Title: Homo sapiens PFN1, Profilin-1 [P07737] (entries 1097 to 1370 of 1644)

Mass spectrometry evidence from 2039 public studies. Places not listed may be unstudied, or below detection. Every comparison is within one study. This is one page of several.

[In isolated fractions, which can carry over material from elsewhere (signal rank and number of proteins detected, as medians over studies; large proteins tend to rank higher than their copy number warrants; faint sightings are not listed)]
  dermal fibroblasts, culture medium  no. 52 of 1500 (2 studies, 31 to 73)
  virions (Zaire ebolavirus with Homo sapiens)  no. 78 of 3300 (1 study)
  mesenchymal stem cells, culture medium  no. 42 of 950 (1 study)
  stem cells from human exfoliated deciduous teeth, culture medium  no. 63 of 2100 (1 study)
  NGP cells, plasma membrane  no. 100 of 5500 (1 study)
  BxPC-3 cells, culture medium  no. 70 of 2600 (1 study)
  HNSCC cell lines, culture medium  no. 76 of 3000 (1 study)
  HaCaT cells, culture medium  no. 47 of 1100 (3 studies, 16 to 71)
  MDA-MB-231 cells, extracellular vesicles  no. 49 of 1200 (9 studies, middle half 48 to 110)
  ASC52telo cells, extracellular vesicles  no. 87 of 3700 (1 study)
  amniotic fluid, extracellular vesicles  no. 83 of 3400 (3 studies, 82 to 100)
  DOK cells, migrasomes  no. 70 of 2300 (1 study)
  pancreatic cancer stem cells, culture medium  no. 55 of 1400 (1 study)
  MDA-MB-231 cells, membranes  no. 97 of 4300 (1 study)
  PLB-985 cells, extracellular vesicles  no. 58 of 1500 (1 study)
  bone marrow mesenchymal stromal cells, culture medium  no. 51 of 1100 (2 studies, 28 to 74)
  pancreatic cancer cells, culture medium  no. 56 of 1300 (1 study)
  musculoskeletal amyloidoma, Congo red-positive regions  no. 25 of 260 (1 study)
  HD-MB03 cells, nucleus  no. 73 of 2200 (1 study)
  HepaRG cells, culture medium  no. 40 of 640 (1 study)
  NALM-6 cells, SMA-resistant membranes  no. 38 of 580 (1 study)
  endothelial cell-pericyte junctions, cell-cell junctions  no. 40 of 630 (1 study)
  SH-SY5Y cells, plasma membrane  no. 110 of 4600 (1 study)
  liver, S9 fraction  no. 47 of 850 (1 study)
  IMR-5 cells, plasma membrane  no. 110 of 4500 (1 study)
  HT-29 cells, extracellular vesicles  no. 80 of 2300 (1 study)
  breast cancer bone metastatic cells, Dact1 condensates  no. 55 of 1100 (1 study)
  MOLM-14 cells, extracellular vesicles  no. 90 of 2800 (1 study)
  A3.01 cells, extracellular vesicles  no. 47 of 770 (1 study)
  U251 cells, culture medium  no. 25 of 200 (1 study)
  Caco-2 cells, culture medium  no. 80 of 2100 (2 studies, 59 to 100)
  PLB-985 cells, extracellular vesicles (Homo sapiens with Aspergillus fumigatus)  no. 69 of 1500 (1 study)
  HUVEC, extracellular matrix deposit  no. 73 of 1700 (1 study)
  MCF10A cells, extracellular vesicles  no. 57 of 1000 (3 studies, 35 to 120)
  colorectal cancer organoids, culture medium  no. 110 of 3700 (1 study)
  CD8+ T cell blasts, extracellular vesicles  no. 15 of 71 (1 study)
  SK-MEL-147 cells, extracellular vesicles  no. 40 of 500 (1 study)
  stomach, ultrafiltrate below 10 kDa  no. 74 of 1700 (1 study)
  kidney organoids, extracellular matrix  no. 110 of 3500 (1 study)
  MT-2 cells, extracellular vesicles (Homo sapiens with human T-lymphotropic virus 1)  no. 44 of 570 (1 study)
  T cells, extracellular vesicles  no. 44 of 560 (1 study)
  liver, RIPA-soluble fraction  no. 89 of 2200 (1 study)
  brain white matter, myelin  no. 130 of 4600 (1 study)
  nasal epithelial cells, mucus  no. 120 of 4000 (1 study)
  H1650 cells, culture medium  no. 53 of 730 (1 study)
  HCT116 cells, extracellular vesicles  no. 70 of 1200 (2 studies, 66 to 73)
  LoVo cells, extracellular vesicles  no. 88 of 2000 (1 study)
  bone marrow mesenchymal stem cells, culture medium  no. 56 of 760 (2 studies, 24 to 87)
  OMM2.5 cells, extracellular vesicles  no. 81 of 1600 (1 study)
  bronchial epithelial cells, mucus  no. 130 of 4000 (1 study)
  adipocytes, culture medium  no. 81 of 1600 (1 study)
  monocyte-derived macrophages, cell surface  no. 61 of 890 (1 study)
  MOLM-13 cells, mitochondria  no. 95 of 2100 (1 study)
  blood, depleted of abundant proteins  no. 68 of 1100 (1 study)
  brain microvascular endothelial cells, extracellular vesicles  no. 82 of 1500 (3 studies, 75 to 260)
  neutrophils, neutrophil extracellular traps  no. 42 of 400 (2 studies, 26 to 58)
  hBMSC-TERT cells, culture medium  no. 29 of 180 (1 study)
  MDS-L cells, nucleus  no. 110 of 2400 (1 study)
  U2OS cells, mitochondrial membranes  no. 130 of 3600 (1 study)
  MDA-MB-468 cells, culture medium  no. 110 of 2400 (1 study)
  prostate cancer cells, culture medium  no. 130 of 3600 (2 studies, 110 to 150)
  bone marrow, extracellular vesicles  no. 68 of 950 (1 study)
  fibroblasts, virions (human cytomegalovirus with Homo sapiens)  no. 44 of 400 (1 study)
  pancreatic cancer cell lines, nucleus  no. 120 of 2800 (1 study)
  placental mesenchymal stromal cells, extracellular vesicles  no. 66 of 880 (1 study)
  lung, insoluble fraction  no. 83 of 1400 (1 study)
  keratinocytes, culture medium  no. 84 of 1400 (2 studies, 44 to 120)
  MDA-MB-231 cells, cell surface  no. 48 of 450 (1 study)
  HEK293F cells, microsomes  no. 140 of 3500 (1 study)
  HPDE cells, culture medium  no. 100 of 2000 (1 study)
  glioma cells, extracellular vesicles  no. 72 of 980 (1 study)
  adipose-derived mesenchymal stromal cells, culture medium  no. 69 of 880 (3 studies, 39 to 110)
  A431 cells, culture medium  no. 80 of 1100 (1 study)
  cancer-associated fibroblasts, culture medium  no. 150 of 4100 (1 study)
  PANC-1 cells, culture medium  no. 95 of 1600 (3 studies, 18 to 95)
  liver, mitochondria  no. 55 of 520 (1 study)
  colorectal cancer cell lines, culture medium  no. 150 of 4100 (1 study)
  saliva, extracellular vesicles  no. 74 of 900 (2 studies, 41 to 110)
  MM.1S cells, cell surface  no. 140 of 2900 (1 study)
  H1703 cells, culture medium  no. 83 of 1100 (1 study)
  primary hepatocytes, culture medium  no. 74 of 870 (1 study)
  H69AR cells, membranes  no. 73 of 830 (1 study)
  aorta, whole extract  no. 89 of 1200 (1 study)
  SK-N-BE(2)-C cells, plasma membrane  no. 180 of 4900 (1 study)
  virions (Human betaherpesvirus 5 with Homo sapiens)  no. 110 of 1800 (1 study)
  vascular smooth muscle cells, extracellular vesicles  no. 130 of 2300 (2 studies, 57 to 190)
  skin fibroblasts, extracellular vesicles  no. 60 of 520 (1 study)
  PC-3 cells, extracellular vesicles  no. 130 of 2300 (2 studies, 110 to 140)
  SUIT-2 cells, culture medium  no. 120 of 1900 (1 study)
  AsPC-1 cells, culture medium  no. 99 of 1300 (1 study)
  HEK293T cells, microsomes  no. 220 of 6400 (1 study)
  wound fluid, peptide fraction (<30 kDa filtrate)  no. 79 of 840 (1 study)
  LAPC-4 cells, extracellular vesicles  no. 210 of 5600 (1 study)
  MCF7 cells, nucleus  no. 88 of 980 (1 study)
  RPE-1 cells, culture medium  no. 58 of 410 (1 study)
  H1975 cells, culture medium  no. 100 of 1200 (1 study)
  K562 cells, SMA-resistant membranes  no. 78 of 710 (1 study)
  SK-OV-3 cells, extracellular vesicles  no. 100 of 1200 (1 study)
  A549 cells, cytosol  no. 43 of 210 (1 study)
  U937-derived macrophages, culture medium  no. 40 of 180 (1 study)
  HCC4011 cells, culture medium  no. 89 of 850 (1 study)
  H522 cells, culture medium  no. 110 of 1300 (1 study)
  LNCaP cells, extracellular vesicles  no. 190 of 3800 (1 study)
  A549 cells, cytosol (Homo sapiens with Influenza A virus)  no. 48 of 240 (1 study)
  brain, sarkosyl-insoluble fraction  no. 150 of 2500 (1 study)
  YTS-1 cells, extracellular vesicles  no. 63 of 410 (1 study)
  ARPE-19 cells, extracellular vesicles  no. 130 of 1700 (1 study)
  white matter, extracellular vesicles  no. 190 of 3500 (1 study)
  RL95-2 cells, extracellular vesicles  no. 120 of 1400 (1 study)
  amniotic mesenchymal stem cells, culture medium  no. 100 of 970 (1 study)
  iPSC-derived motor neurons, synaptosomes  no. 190 of 3300 (1 study)
  K562 cells, NP-40-soluble fraction  no. 240 of 5400 (1 study)
  amniotic epithelial cells, culture medium  no. 98 of 890 (1 study)
  metastatic melanoma tissue, extracellular vesicles  no. 260 of 6000 (1 study)
  K562 cells, extracellular vesicles  no. 140 of 1700 (2 studies, 130 to 150)
  cancer-associated myofibroblasts, culture medium  no. 110 of 1000 (1 study)
  MDA-MB-231 cells, perchloric acid-soluble fraction  no. 79 of 540 (1 study)
  blood plasma, extracellular vesicles  no. 97 of 820 (12 studies, middle half 64 to 120)
  neuroblastoma xenograft, plasma membrane  no. 220 of 4300 (1 study)
  aortic valve, extracellular vesicles  no. 100 of 900 (1 study)
  frontal cortex, sarkosyl-insoluble fraction  no. 160 of 2100 (1 study)
  blood vessel organoids, secretome  no. 77 of 510 (1 study)
  bronchoalveolar lavage fluid, depleted of abundant proteins  no. 120 of 1200 (2 studies, 82 to 160)
  gastric mucus, mucus  no. 110 of 970 (1 study)
  U2OS cells, mitochondria-enriched membranes  no. 220 of 3900 (1 study)
  retina, lysis buffer extract  no. 230 of 4400 (1 study)
  IMR-90 cells, culture medium  no. 58 of 270 (1 study)
  fetal cortex cerebroids, soluble ECM fraction  no. 190 of 2800 (1 study)
  Huh7 cells, culture medium  no. 130 of 1400 (1 study)
  Kelly cells, culture medium  no. 93 of 690 (1 study)
  H1299 cells, nuclear inclusions  no. 200 of 3300 (1 study)
  breast adipose tissue, extracellular vesicles  no. 170 of 2300 (1 study)
  SW480 cells, extracellular vesicles  no. 140 of 1600 (2 studies, 35 to 260)
  K562 cells, mitochondria insoluble fraction  no. 190 of 2700 (1 study)
  U2OS cells, nucleus  no. 200 of 3100 (1 study)
  SW1573 cells, culture medium  no. 120 of 970 (1 study)
  MHCCLM3 cells, extracellular vesicles  no. 140 of 1500 (1 study)
  salivary pellicle, 3-min pellicle  no. 70 of 350 (1 study)
  dermis, salt-extractable matrix  no. 94 of 640 (1 study)
  LN-229 cells, culture medium  no. 53 of 200 (1 study)
  HBEC34-KT cells, culture medium  no. 140 of 1400 (1 study)
  MRC-5 cells, extracellular vesicles  no. 110 of 860 (2 studies, 76 to 150)
  AMO-1 cells, cell surface  no. 200 of 2800 (2 studies, 120 to 290)
  fetal cortex cerebroids, cellular CHAPS-soluble fraction  no. 200 of 2700 (1 study)
  urine, extracellular vesicles  no. 150 of 1600 (8 studies, middle half 130 to 270)
  NCCIT cells, membranes  no. 220 of 3400 (1 study)
  cardiac progenitor cells, extracellular vesicles  no. 120 of 960 (2 studies, 96 to 150)
  AC16 cells, extracellular vesicles  no. 180 of 2000 (1 study)
  ascites, extracellular vesicles  no. 160 of 1600 (2 studies, 80 to 240)
  substantia nigra, neuromelanin granules  no. 170 of 1800 (1 study)
  HEK293T cells, culture medium  no. 160 of 1600 (1 study)
  H2228 cells, culture medium  no. 150 of 1300 (1 study)
  adipose-derived mesenchymal stem cells, culture medium  no. 67 of 270 (1 study)
  HEK293F cells, sucrose cushion pellet  no. 180 of 2000 (1 study)
  RPE1 cells, DNA-protein cross-links  no. 190 of 2200 (1 study)
  appendix, lysosome-enriched fraction  no. 190 of 2100 (1 study)
  fibroblasts, culture medium  no. 95 of 510 (2 studies, 33 to 160)
  NB-19 cells, culture medium  no. 120 of 750 (1 study)
  stomach, ultrafiltrate fraction (<10 kDa)  no. 87 of 410 (1 study)
  frontal cortex, aggregate-depleted supernatant  no. 170 of 1500 (1 study)
  HPDE6-C7 cells, cell-derived extracellular matrix  no. 100 of 570 (1 study)
  Ewing sarcoma xenograft tumors, plasma membrane (Homo sapiens with Mus musculus)  no. 190 of 1800 (1 study)
  K562 cells, lysosomes  no. 270 of 3700 (1 study)
  blood plasma, depleted of abundant proteins  no. 180 of 1600 (11 studies, middle half 90 to 240)
  brain, extracellular vesicles  no. 220 of 2400 (2 studies)
  MRC-5 cells, membranes  no. 190 of 1800 (2 studies, 86 to 300)
  TOM-1 cells, cell surface  no. 220 of 2300 (1 study)
  spinal cord, synaptoneurosomes  no. 340 of 5500 (1 study)
  H1299 cells, extracellular vesicles  no. 120 of 640 (1 study)
  HCC4018 cells, culture medium  no. 180 of 1500 (1 study)
  SK-N-AS cells, plasma membrane  no. 320 of 4400 (1 study)
  aorta, anion exchange late peak  no. 170 of 1200 (1 study)
  liver, RIPA-insoluble fraction  no. 200 of 1600 (1 study)
  carotid atherosclerotic plaque, extracellular vesicles  no. 160 of 980 (2 studies, 130 to 180)
  cerebral organoids, extracellular vesicles  no. 180 of 1300 (1 study)
  HPDE H6c7 cells, culture medium  no. 120 of 510 (1 study)
  MHCC97L cells, extracellular vesicles  no. 200 of 1500 (1 study)
  HCT116 cells, mitochondria  no. 280 of 2700 (1 study)
  skin, cellular extract  no. 200 of 1500 (1 study)
  HEK293 cells, nucleus  no. 190 of 1200 (1 study)
  IMR-90 cells, lysosomes  no. 190 of 1300 (1 study)
  L363 cells, cell surface  no. 300 of 3000 (1 study)
  HCT116 cells, nucleoli  no. 170 of 970 (1 study)
  HEK293T cells, mitochondria  no. 290 of 2800 (2 studies, 180 to 400)
  kidney tubulointerstitium, extracellular matrix-enriched fraction  no. 220 of 1500 (1 study)
  U2OS cells, microtubule-enriched residue  no. 310 of 2800 (1 study)
  HEK293T cells, extracellular vesicles  no. 280 of 2300 (4 studies, 170 to 350)
  endothelial cells, extracellular vesicles  no. 190 of 1100 (1 study)
  MCF7 cells, membrane and organelle fraction  no. 250 of 1800 (1 study)
  omentum, extracellular matrix  no. 160 of 730 (1 study)
  hTERT-RPE1 cells, culture medium  no. 140 of 540 (1 study)
  KM12L4a cells, culture medium  no. 310 of 2700 (1 study)
  iPSC-derived cardiac fibroblast matrix, decellularized extracellular matrix  no. 450 of 5700 (1 study)
  CD4+ T cells, cell surface  no. 120 of 420 (1 study)
  glomerulus, extracellular matrix-enriched fraction  no. 200 of 1100 (1 study)
  aorta, heparin cation exchange peak  no. 260 of 1900 (1 study)
  dermal fibroblasts, extracellular matrix  no. 230 of 1400 (1 study)
  HEK293 cells, extracellular vesicles  no. 170 of 770 (1 study)
  hemodialysis filter membrane eluate, eluate  no. 200 of 1000 (1 study)
  salivary pellicle, pellicle  no. 130 of 450 (1 study)
  SH-SY5Y cells, extracellular neuromelanin-like granules  no. 270 of 1900 (1 study)
  MCF-7 cells, extracellular vesicles  no. 190 of 940 (5 studies, 15 to 250)
  blood serum, depleted of abundant proteins  no. 180 of 870 (3 studies, 120 to 240)
  trophectoderm stem cells, cell surface  no. 200 of 1000 (1 study)
  primary NK cells, extracellular vesicles  no. 260 of 1700 (1 study)
  trophectoderm stem cells, nanovesicles  no. 290 of 2100 (1 study)
  brain, total lysate  no. 210 of 1100 (1 study)
  HCT116 cells, membranes  no. 360 of 3100 (2 studies, 93 to 630)
  Huh7 cells, polysomes  no. 220 of 1100 (1 study)
  endometrial tumor, extracellular vesicles  no. 200 of 900 (1 study)
  foreskin fibroblasts, nucleus  no. 440 of 4500 (1 study)
  HEK293 cells, mitochondria  no. 360 of 2900 (7 studies, 170 to 440)
  aorta, anion exchange early peak  no. 230 of 1200 (1 study)
  P493-6 cells, membranes  no. 350 of 2700 (1 study)
  HEK293T cells, lysosomes  no. 360 of 2700 (1 study)
  amniotic fluid, depleted of abundant proteins (Homo sapiens with Human cytomegalovirus)  no. 210 of 960 (1 study)
  skin, amyloid fibril extract  no. 290 of 1900 (1 study)
  frontal cortex, high-speed pellet  no. 230 of 1100 (1 study)
  NCI-H2081 cells, culture medium  no. 270 of 1400 (1 study)
  K562 cells, mitochondria soluble fraction  no. 340 of 2200 (1 study)
  liver, low-speed pellet  no. 430 of 3600 (1 study)
  brain, extracellular matrix  no. 250 of 1200 (1 study)
  hippocampus, lysis buffer extract  no. 480 of 4300 (1 study)
  glomerulus, cellular fraction  no. 350 of 2300 (1 study)
  Caco-2 cells, extracellular vesicles  no. 300 of 1700 (1 study)
  OE21 cells, culture medium  no. 260 of 1200 (1 study)
  cerebral cortex, sarkosyl-insoluble fraction  no. 320 of 1800 (1 study)
  myeloma plasma cells, cell surface  no. 340 of 2000 (1 study)
  SEM cells, cell surface  no. 370 of 2400 (1 study)
  BJAB cells, cell surface  no. 240 of 940 (1 study)
  myoblasts, membranes  no. 420 of 3000 (1 study)
  BEL-1 cells, cell surface  no. 380 of 2300 (1 study)
  BV-173 cells, cell surface  no. 390 of 2500 (1 study)
  iPSC-derived cardiomyocytes, culture medium  no. 310 of 1500 (1 study)
  KBM-7 cells, chromatin  no. 450 of 3200 (1 study)
  RPMI 8226 cells, cell surface  no. 330 of 1700 (1 study)
  MIA PaCa-2 cells, membranes  no. 390 of 2300 (1 study)
  COLO 205 cells, extracellular vesicles  no. 380 of 2100 (1 study)
  iPSC-derived cortical neurons, insoluble fraction  no. 470 of 3200 (1 study)
  NCI-H358 tumoroids, extracellular matrix extract  no. 420 of 2500 (1 study)
  HEK293T cells, FUS droplets  no. 400 of 2400 (1 study)
  retina, RIPA buffer extract  no. 570 of 4600 (1 study)
  retina, extracellular vesicles  no. 300 of 1300 (1 study)
  angular gyrus, Sarkosyl-soluble fraction  no. 540 of 4000 (1 study)
  HEK293F cells, nucleus  no. 610 of 5100 (1 study)
  JEG-3 cells, extracellular vesicles (Homo sapiens with Zika virus)  no. 340 of 1600 (1 study)
  BxPC-3 cells, extracellular vesicles (Homo sapiens with Rattus norvegicus)  no. 270 of 960 (1 study)
  KU812 cells, RNA-binding proteome  no. 330 of 1400 (1 study)
  HL-60 cells, nucleus  no. 320 of 1300 (1 study)
  liver, microsomes  no. 560 of 3800 (1 study)
  HCT116 cells, nucleus  no. 540 of 3500 (3 studies, 89 to 700)
  Jurkat cells, nucleus  no. 400 of 1900 (1 study)
  lung, extracellular vesicles  no. 400 of 1800 (1 study)
  BEAS-2B cells, nucleus  no. 580 of 3600 (1 study)
  HEK293 cells, Sarkosyl-soluble fraction  no. 560 of 3300 (1 study)
  cingulate gyrus, sarkosyl-insoluble fraction  no. 320 of 1100 (1 study)
  EBV B lymphoblastoid cells, cell surface  no. 510 of 2700 (1 study)
  SH-SY5Y cells, cell surface  no. 480 of 2300 (1 study)
  keratinocytes, integrin adhesion complexes  no. 380 of 1500 (1 study)
  Brodmann area 39 cortex, sarkosyl-insoluble fraction  no. 360 of 1200 (1 study)
  REH cells, cell surface  no. 490 of 2300 (1 study)
  SUP-B15 cells, cell surface  no. 500 of 2300 (1 study)
  JEG-3 cells, extracellular vesicles  no. 420 of 1600 (1 study)
  breast fibroblasts, extracellular vesicles  no. 450 of 1900 (1 study)
  KOPN-8 cells, cell surface  no. 490 of 2100 (1 study)
  umbilical vein endothelial cells, mitochondria  no. 580 of 2900 (1 study)
  N/TERT keratinocytes, cell surface  no. 580 of 2800 (1 study)
  HAP1 cells, mitochondria  no. 600 of 2700 (1 study)
  AGS cells, extracellular vesicles (Homo sapiens with Helicobacter pylori)  no. 460 of 1600 (1 study)
  MIHA cells, extracellular vesicles  no. 490 of 1800 (1 study)
  HEK293 cells, polysome fractions 9-10  no. 640 of 2900 (1 study)
  middle frontal gyrus, membranes  no. 490 of 1700 (1 study)
  NCI-H358 cells in decellularized lung scaffold, extracellular matrix extract (Homo sapiens with Rattus norvegicus)  no. 660 of 3000 (1 study)
  RS4;11 cells, cell surface  no. 660 of 2600 (1 study)